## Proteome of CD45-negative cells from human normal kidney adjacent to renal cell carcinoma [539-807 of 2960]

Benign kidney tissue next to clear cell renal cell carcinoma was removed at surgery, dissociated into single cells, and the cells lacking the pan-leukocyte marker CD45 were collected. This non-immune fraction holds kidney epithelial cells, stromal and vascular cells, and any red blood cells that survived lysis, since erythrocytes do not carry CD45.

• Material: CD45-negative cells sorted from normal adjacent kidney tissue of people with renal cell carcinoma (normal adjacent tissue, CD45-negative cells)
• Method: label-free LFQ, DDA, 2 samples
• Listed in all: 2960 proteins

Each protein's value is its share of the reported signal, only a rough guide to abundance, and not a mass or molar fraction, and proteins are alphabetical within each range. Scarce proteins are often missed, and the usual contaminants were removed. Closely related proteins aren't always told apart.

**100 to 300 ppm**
Gene,Protein id,Name
ABHD11,Q8NFV4,sn-1-specific diacylglycerol lipase ABHD11
ACAD8,Q9UKU7,"Isobutyryl-CoA dehydrogenase, mitochondrial"
ACAD9,Q9H845,"Complex I assembly factor ACAD9, mitochondrial"
ACO1,P21399,Cytoplasmic aconitate hydratase
ACSM3,Q53FZ2,"Acyl-coenzyme A synthetase ACSM3, mitochondrial"
ACSS1,Q9NUB1,"Acetyl-coenzyme A synthetase 2-like, mitochondrial"
ACSS3,Q9H6R3,"Acyl-CoA synthetase short-chain family member 3, mitochondrial"
ACTR1A,P61163,Alpha-centractin
ADD1,P35611,Alpha-adducin
ADD3,Q9UEY8,Gamma-adducin
ADIRF,Q15847,Adipogenesis regulatory factor
AGR2,O95994,Anterior gradient protein 2 homolog
AGRN,O00468,Agrin
AHCY,P23526,Adenosylhomocysteinase
AKR1C3,P42330,Aldo-keto reductase family 1 member C3
AKR7A2,O43488,Aflatoxin B1 aldehyde reductase member 2
ALDH3A2,P51648,Aldehyde dehydrogenase family 3 member A2
ALYREF,Q86V81,THO complex subunit 4
ANP32A,P39687,Acidic leucine-rich nuclear phosphoprotein 32 family member A
ANXA3,P12429,Annexin A3
ANXA7,P20073,Annexin A7
AP2M1,Q96CW1,AP-2 complex subunit mu
APEX1,P27695,DNA repair nuclease/redox regulator APEX1
ARCN1,P48444,Coatomer subunit delta
ARHGAP1,Q07960,Rho GTPase-activating protein 1
ARHGDIA,P52565,Rho GDP-dissociation inhibitor 1
ARHGDIB,P52566,Rho GDP-dissociation inhibitor 2
ARPC5,O15511,Actin-related protein 2/3 complex subunit 5
ATP5MG,O75964,"ATP synthase F(0) complex subunit g, mitochondrial"
ATP6V0D1,P61421,V-type proton ATPase subunit d 1
ATP6V1F,Q16864,V-type proton ATPase subunit F
AUH,Q13825,"Methylglutaconyl-CoA hydratase, mitochondrial"
BCAP31,P51572,B-cell receptor-associated protein 31
BCAT2,O15382,"Branched-chain-amino-acid aminotransferase, mitochondrial"
BCKDHB,P21953,"2-oxoisovalerate dehydrogenase subunit beta, mitochondrial"
BDH2,Q9BUT1,Dehydrogenase/reductase SDR family member 6
BLVRB,P30043,Flavin reductase (NADPH)
C9,P02748,Complement component C9
CA1,P00915,Carbonic anhydrase 1
CALU,O43852,Calumenin
CAND1,Q86VP6,Cullin-associated NEDD8-dissociated protein 1
CAPN1,P07384,Calpain-1 catalytic subunit
CAPN2,P17655,Calpain-2 catalytic subunit
CAPZA2,P47755,F-actin-capping protein subunit alpha-2
CAST,P20810,Calpastatin
CBR4,Q8N4T8,3-oxoacyl-[acyl-carrier-protein] reductase
CCAR2,Q8N163,Cell cycle and apoptosis regulator protein 2
CCT3,P49368,T-complex protein 1 subunit gamma
CCT4,P50991,T-complex protein 1 subunit delta
CCT5,P48643,T-complex protein 1 subunit epsilon
CCT6A,P40227,T-complex protein 1 subunit zeta
CCT7,Q99832,T-complex protein 1 subunit eta
CCT8,P50990,T-complex protein 1 subunit theta
CD9,P21926,CD9 antigen
CGNL1,Q0VF96,Cingulin-like protein 1
CHD4,Q14839,Chromodomain-helicase-DNA-binding protein 4
CKMT1A,P12532,"Creatine kinase U-type, mitochondrial"
CKMT2,P17540,"Creatine kinase S-type, mitochondrial"
CLIC2,O15247,Chloride intracellular channel protein 2
CLYBL,Q8N0X4,"Citramalyl-CoA lyase, mitochondrial"
CNP,P09543,"2',3'-cyclic-nucleotide 3'-phosphodiesterase"
COPB1,P53618,Coatomer subunit beta
COPB2,P35606,Coatomer subunit beta'
CORO1B,Q9BR76,Coronin-1B
COTL1,Q14019,Coactosin-like protein
COX17,Q14061,Cytochrome c oxidase copper chaperone
COX6C,P09669,Cytochrome c oxidase subunit 6C
CRAT,P43155,Carnitine O-acetyltransferase
CRYL1,Q9Y2S2,Lambda-crystallin homolog
CSRP2,Q16527,Cysteine and glycine-rich protein 2
CSTB,P04080,Cystatin-B
CTSA,P10619,Lysosomal protective protein
CTSC,P53634,Dipeptidyl peptidase 1
CTSH,P09668,Pro-cathepsin H
CYB5R1,Q9UHQ9,NADH-cytochrome b5 reductase 1
DBI,P07108,Acyl-CoA-binding protein
DCTN2,Q13561,Dynactin subunit 2
DDB1,Q16531,DNA damage-binding protein 1
DDX3X,O00571,ATP-dependent RNA helicase DDX3X
DDX5,P17844,Probable ATP-dependent RNA helicase DDX5
DHX15,O43143,ATP-dependent RNA helicase DHX15
DMD,P11532,Dystrophin
DNAJA1,P31689,DnaJ homolog subfamily A member 1
DNM2,P50570,Dynamin-2
DPEP1,P16444,Dipeptidase 1
DYNLL2,Q96FJ2,"Dynein light chain 2, cytoplasmic"
EHD1,Q9H4M9,EH domain-containing protein 1
EIF4A1,P60842,Eukaryotic initiation factor 4A-I
EIF4A3,P38919,Eukaryotic initiation factor 4A-III
EPB41L3,Q9Y2J2,Band 4.1-like protein 3
ESD,P10768,S-formylglutathione hydrolase
ESYT1,Q9BSJ8,Extended synaptotagmin-1
FBL,P22087,rRNA 2'-O-methyltransferase fibrillarin
FCAR,P24071,Immunoglobulin alpha Fc receptor
FERMT2,Q96AC1,Fermitin family homolog 2
FHL1,Q13642,Four and a half LIM domains protein 1
FIS1,Q9Y3D6,Mitochondrial fission 1 protein
FKBP2,P26885,Peptidyl-prolyl cis-trans isomerase FKBP2
FLOT1,O75955,Flotillin-1
FMO1,Q01740,Flavin-containing monooxygenase 1
FN1,P02751,Fibronectin
FSCN1,Q16658,Fascin
FUBP1,Q96AE4,Far upstream element-binding protein 1
GAA,P10253,Lysosomal alpha-glucosidase
GC,P02774,Vitamin D-binding protein
GCDH,Q92947,"Glutaryl-CoA dehydrogenase, mitochondrial"
GCSH,P23434,"Glycine cleavage system H protein, mitochondrial"
GGT1/GGT3P/GGT2P,P19440,Glutathione hydrolase 1 proenzyme
GLO1,Q04760,Lactoylglutathione lyase
GPD2,P43304,"Glycerol-3-phosphate dehydrogenase, mitochondrial"
H1-10,Q92522,Histone H1.10
H2AC21,Q8IUE6,Histone H2A type 2-B
HAGH,Q16775,"Hydroxyacylglutathione hydrolase, mitochondrial"
HDGFL3,Q9Y3E1,Hepatoma-derived growth factor-related protein 3
HINT1,P49773,Adenosine 5'-monophosphoramidase HINT1
HLA-B,P01889,"HLA class I histocompatibility antigen, B alpha chain"
HLA-DRA,P01903,"HLA class II histocompatibility antigen, DR alpha chain"
HMGB2,P26583,High mobility group protein B2
HNRNPA0,Q13151,Heterogeneous nuclear ribonucleoprotein A0
HNRNPDL,O14979,Heterogeneous nuclear ribonucleoprotein D-like
HNRNPF,P52597,Heterogeneous nuclear ribonucleoprotein F
HNRNPUL1,Q9BUJ2,Heterogeneous nuclear ribonucleoprotein U-like protein 1
HPX,P02790,Hemopexin
HSD17B8,Q92506,(3R)-3-hydroxyacyl-CoA dehydrogenase
HSPA2,P54652,Heat shock-related 70 kDa protein 2
HSPA4,P34932,Heat shock 70 kDa protein 4
IDH3B,O43837,"Isocitrate dehydrogenase [NAD] subunit beta, mitochondrial"
IFI30,P13284,Gamma-interferon-inducible lysosomal thiol reductase
IGLC3/IGLC2/IGLC6,P0DOY3,Immunoglobulin lambda constant 3
ILF2,Q12905,Interleukin enhancer-binding factor 2
ILK,Q13418,Scaffold protein ILK
IQGAP2,Q13576,Ras GTPase-activating-like protein IQGAP2
ITGA6,P23229,Integrin alpha-6
JCHAIN,P01591,Immunoglobulin J chain
JUP,P14923,Junction plakoglobin
KGD4,P82909,Alpha-ketoglutarate dehydrogenase component 4
KHSRP,Q92945,Far upstream element-binding protein 2
KTN1,Q86UP2,Kinectin
LGALS3,P17931,Galectin-3
LGALS3BP,Q08380,Galectin-3-binding protein
LTA4H,P09960,Leukotriene A-4 hydrolase
LUC7L2,Q9Y383,Putative RNA-binding protein Luc7-like 2
MACROH2A2,Q9P0M6,Core histone macro-H2A.2
MAPRE1,Q15691,Microtubule-associated protein RP/EB family member 1
MECP2,P51608,Methyl-CpG-binding protein 2
MMUT,P22033,"Methylmalonyl-CoA mutase, mitochondrial"
MRPL41,Q8IXM3,Large ribosomal subunit protein mL41
MTCH2,Q9Y6C9,Mitochondrial carrier homolog 2
MTX2,O75431,Metaxin-2
MUC1,P15941,Mucin-1
MVP,Q14764,Major vault protein
MYL9,P24844,Myosin regulatory light polypeptide 9
MYOF,Q9NZM1,Myoferlin
NAPA,P54920,Alpha-soluble NSF attachment protein
NDUFA2,O43678,NADH dehydrogenase [ubiquinone] 1 alpha subcomplex subunit 2
NDUFA4,O00483,Cytochrome c oxidase subunit NDUFA4
NDUFAF2,Q8N183,NADH dehydrogenase [ubiquinone] 1 alpha subcomplex assembly factor 2
NDUFS4,O43181,"NADH dehydrogenase [ubiquinone] iron-sulfur protein 4, mitochondrial"
NDUFS7,O75251,"NADH dehydrogenase [ubiquinone] iron-sulfur protein 7, mitochondrial"
NHERF1,O14745,Na(+)/H(+) exchange regulatory cofactor NHE-RF1
NME1,P15531,Nucleoside diphosphate kinase A
NSF,P46459,Vesicle-fusing ATPase
NUCB1,Q02818,Nucleobindin-1
PA2G4,Q9UQ80,Proliferation-associated protein 2G4
PABPC1,P11940,Polyadenylate-binding protein 1
PBLD,P30039,Phenazine biosynthesis-like domain-containing protein
PDCD6IP,Q8WUM4,Programmed cell death 6-interacting protein
PDLIM1,O00151,PDZ and LIM domain protein 1
PDLIM5,Q96HC4,PDZ and LIM domain protein 5
PDXK,O00764,Pyridoxal kinase
PGM2,Q96G03,Phosphopentomutase
PHGDH,O43175,D-3-phosphoglycerate dehydrogenase
PIPOX,Q9P0Z9,Peroxisomal sarcosine oxidase
PLCG2,P16885,"1-phosphatidylinositol 4,5-bisphosphate phosphodiesterase gamma-2"
PNP,P00491,Purine nucleoside phosphorylase
PRCP,P42785,Lysosomal Pro-X carboxypeptidase
PRKAR2A,P13861,cAMP-dependent protein kinase type II-alpha regulatory subunit
PSMA1,P25786,Proteasome subunit alpha type-1
PSMA6,P60900,Proteasome subunit alpha type-6
PSMA7,O14818,Proteasome subunit alpha type-7
PSME1,Q06323,Proteasome activator complex subunit 1
PSME2,Q9UL46,Proteasome activator complex subunit 2
PTGES3,Q15185,Prostaglandin E synthase 3
PTMA,P06454,Prothymosin alpha
PURA,Q00577,Transcriptional activator protein Pur-alpha
PYGB,P11216,"Glycogen phosphorylase, brain form"
QDPR,P09417,Dihydropteridine reductase
RAB14,P61106,Ras-related protein Rab-14
RAB7A,P51149,Ras-related protein Rab-7a
RAP1A,P62834,Ras-related protein Rap-1A
RBBP4,Q09028,Histone-binding protein RBBP4
RBM14,Q96PK6,RNA-binding protein 14
RBP4,P02753,Retinol-binding protein 4
RDX,P35241,Radixin
RHOA/RHOC,P61586,Transforming protein RhoA
RIDA,P52758,2-iminobutanoate/2-iminopropanoate deaminase
RPL11,P62913,Large ribosomal subunit protein uL5
RPL15,P61313,Large ribosomal subunit protein eL15
RPL22,P35268,Large ribosomal subunit protein eL22
RPL23,P62829,Large ribosomal subunit protein uL14
RPL3,P39023,Large ribosomal subunit protein uL3
RPL6,Q02878,Large ribosomal subunit protein eL6
RPL7A,P62424,Large ribosomal subunit protein eL8
RPL9,P32969,Large ribosomal subunit protein uL6
RPLP1,P05386,Large ribosomal subunit protein P1
RPN1,P04843,Dolichyl-diphosphooligosaccharide--protein glycosyltransferase subunit 1
RPS11,P62280,Small ribosomal subunit protein uS17
RPS12,P25398,Small ribosomal subunit protein eS12
RPS16,P62249,Small ribosomal subunit protein uS9
RPS19,P39019,Small ribosomal subunit protein eS19
RPS2,P15880,Small ribosomal subunit protein uS5
RPS5,P46782,Small ribosomal subunit protein uS7
RRBP1,Q9P2E9,Ribosome-binding protein 1
RSF1,Q96T23,Remodeling and spacing factor 1
RSU1,Q15404,Ras suppressor protein 1
RTRAF,Q9Y224,"RNA transcription, translation and transport factor protein"
SAFB,Q15424,Scaffold attachment factor B1
SARDH,Q9UL12,"Sarcosine dehydrogenase, mitochondrial"
SCCPDH,Q8NBX0,Saccharopine dehydrogenase-like oxidoreductase
SF3B3,Q15393,Splicing factor 3B subunit 3
SFXN3,Q9BWM7,Sideroflexin-3
SH3BGRL,O75368,Adapter SH3BGRL
SLC25A11,Q02978,Mitochondrial 2-oxoglutarate/malate carrier protein
SLC25A13,Q9UJS0,"Electrogenic aspartate/glutamate antiporter SLC25A13, mitochondrial"
SLC3A2,P08195,Amino acid transporter heavy chain SLC3A2
SLIRP,Q9GZT3,"SRA stem-loop-interacting RNA-binding protein, mitochondrial"
SMC1A,Q14683,Structural maintenance of chromosomes protein 1A
SNRNP200,O75643,U5 small nuclear ribonucleoprotein 200 kDa helicase
SNRNP70,P08621,U1 small nuclear ribonucleoprotein 70 kDa
SNRPD1,P62314,Small nuclear ribonucleoprotein Sm D1
SNRPD2,P62316,Small nuclear ribonucleoprotein Sm D2
SNRPG/SNRPGP15,P62308,Small nuclear ribonucleoprotein G
SNU13,P55769,NHP2-like protein 1
SQOR,Q9Y6N5,"Sulfide:quinone oxidoreductase, mitochondrial"
SRP14,P37108,Signal recognition particle 14 kDa protein
SRP9,P49458,Signal recognition particle 9 kDa protein
SRSF2,Q01130,Serine/arginine-rich splicing factor 2
SRSF4,Q08170,Serine/arginine-rich splicing factor 4
SSB,P05455,Lupus La protein
ST13/ST13P5/ST13P4,P50502,Hsc70-interacting protein
STOM,P27105,Stomatin
STX7,O15400,Syntaxin-7
SUMF2,Q8NBJ7,Inactive C-alpha-formylglycine-generating enzyme 2
SUOX,P51687,"Sulfite oxidase, mitochondrial"
SYNCRIP,O60506,Heterogeneous nuclear ribonucleoprotein Q
TAF15,Q92804,TATA-binding protein-associated factor 2N
TARDBP,Q13148,TAR DNA-binding protein 43
TCP1,P17987,T-complex protein 1 subunit alpha
TFAM,Q00059,"Transcription factor A, mitochondrial"
THRAP3,Q9Y2W1,Thyroid hormone receptor-associated protein 3
THY1,P04216,Thy-1 membrane glycoprotein
TJP1,Q07157,Tight junction protein 1
TMED10,P49755,Transmembrane emp24 domain-containing protein 10
TMOD3,Q9NYL9,Tropomodulin-3
TMSB10,P63313,Thymosin beta-10
TPR,P12270,Nucleoprotein TPR
TSFM,P43897,"Elongation factor Ts, mitochondrial"
TUBA4A,P68366,Tubulin alpha-4A chain
TUBB2B,Q9BVA1,Tubulin beta-2B chain
TXNRD2,Q9NNW7,"Thioredoxin reductase 2, mitochondrial"
U2AF1,Q01081,Splicing factor U2AF 35 kDa subunit
UCHL1,P09936,Ubiquitin carboxyl-terminal hydrolase isozyme L1
UGP2,Q16851,UTP--glucose-1-phosphate uridylyltransferase
UGT2B7,P16662,UDP-glucuronosyltransferase 2B7
VDAC3,Q9Y277,Non-selective voltage-gated ion channel VDAC3
VIL1,P09327,Villin-1
VPS35,Q96QK1,Vacuolar protein sorting-associated protein 35
VTN,P04004,Vitronectin
WFDC2,Q14508,WAP four-disulfide core domain protein 2